# DNA topoisomerase 4 subunit A (parC), Pseudomonas aeruginosa [Q9HUK1]

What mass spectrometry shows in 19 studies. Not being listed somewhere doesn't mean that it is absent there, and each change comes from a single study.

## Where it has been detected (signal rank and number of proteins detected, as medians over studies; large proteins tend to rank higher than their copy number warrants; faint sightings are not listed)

- cultured cells (Pseudomonas aeruginosa with Pseudomonas phage phiKZ)  rank 380 of 3000 (2 studies, 350 to 410)
- cultured cells (Pseudomonas aeruginosa with Pseudomonas phage WCHPA-P1)  rank 710 of 3400 (1 study)
- cultured cells  rank 790 of 2700 (16 studies, middle half 420 to 980)
- pellicle biofilm  rank 930 of 1800 (1 study)
- intracellular in epithelial cells (Pseudomonas aeruginosa with Homo sapiens)  rank 1500 of 4200 (1 study)

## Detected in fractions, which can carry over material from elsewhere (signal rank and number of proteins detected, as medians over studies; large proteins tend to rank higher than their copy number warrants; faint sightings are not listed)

- cultured cells, extracellular vesicles  rank 390 of 1800 (1 study)

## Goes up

- Pseudomonas aeruginosa UCBPP-PA14 cells in MOPS minimal medium | nutrient-replete growth vs 48 h nitrogen starvation | 2.1× (n=4)